== Maize leaf metabolites under sustained 38°C versus 28°C growth ==

Mock-inoculated maize seedlings were kept at 38°C and compared with seedlings grown at 28°C. Leaves were harvested 72 hours after mock inoculation. A targeted metabolite panel was measured by reversed-phase UHPLC-Orbitrap mass spectrometry in positive mode.

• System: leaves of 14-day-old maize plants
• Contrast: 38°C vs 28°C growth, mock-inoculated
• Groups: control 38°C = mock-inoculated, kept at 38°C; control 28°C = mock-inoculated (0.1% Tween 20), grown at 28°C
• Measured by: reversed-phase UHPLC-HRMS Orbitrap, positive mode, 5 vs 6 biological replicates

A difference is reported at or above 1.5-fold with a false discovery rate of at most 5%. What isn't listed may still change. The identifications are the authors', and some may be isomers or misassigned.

Of 48 compounds compared, 7 were higher and 5 lower in “control 38°C” than in “control 28°C”.

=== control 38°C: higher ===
• Asparagine [23-fold, 5/5 agree]
• myo-Inositol [6.5-fold, 5/5 agree]
• Histidine [5.6-fold, 4/5 agree]
• Naringenin [5.1-fold, 5/5 agree]
• Threonine [2.6-fold, 5/5 agree]
• Aspartic acid [2.3-fold, 5/5 agree]
• Lysine [2-fold, 5/5 agree]

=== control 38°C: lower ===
• AMP [24-fold, 5/5 agree]
• Linoleic acid [8.5-fold, 4/5 agree]
• NAD+ [7.1-fold, 5/5 agree]
• Glyceric acid [6-fold, 5/5 agree]
• 13-HOTrE [3.9-fold, 5/5 agree]

Asparagine rises most strongly, in keeping with its known role as a nitrogen store that accumulates under stress, and myo-inositol, a compatible solute, also increases. AMP, NAD+, linoleic acid and the oxylipin 13-HOTrE fall, which points to altered energy and membrane lipid metabolism at high temperature.